PF3D7_0903200 – Ras-related protein RAB7, Plasmodium falciparum

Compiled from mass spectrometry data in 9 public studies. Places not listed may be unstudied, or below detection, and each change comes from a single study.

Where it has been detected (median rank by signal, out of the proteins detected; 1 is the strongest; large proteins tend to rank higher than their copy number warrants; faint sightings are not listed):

- gametocytes: rank 25 of 4300 (1 study)
- asexual blood stage (Plasmodium falciparum with Homo sapiens): rank 130 of 5900 (1 study)
- stage V gametocytes: rank 110 of 2300 (1 study)
- cultured cells: rank 340 of 3500 (3 studies, 160 to 560)
- cultured cells (Plasmodium falciparum with Homo sapiens): rank 550 of 2500 (1 study)

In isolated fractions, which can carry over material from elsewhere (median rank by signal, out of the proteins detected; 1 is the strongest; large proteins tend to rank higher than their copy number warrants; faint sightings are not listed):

- gametocytes, 25-35% sucrose fraction: rank 13 of 1600 (1 study)
- gametocytes, 35-45% sucrose fraction: rank 44 of 1700 (1 study)
- gametocytes, 45-60% sucrose fraction: rank 50 of 1700 (1 study)

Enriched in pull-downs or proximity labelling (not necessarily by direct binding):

- probe pull-downs from saponin-freed Plasmodium falciparum 3D7 blood-stage parasites; probe 1590 pull-down vs DMSO control: 9.1-fold (n=3)
- probe pull-downs from saponin-freed Plasmodium falciparum 3D7 blood-stage parasites; probe 1591 pull-down vs DMSO control: 8-fold (n=3)
- anti-FLAG pull-downs from stage V gametocytes of Plasmodium falciparum NF54/iGP2; Pfs230-FLAG pull-down vs wild-type (untagged) pull-down: 3-fold (n=3)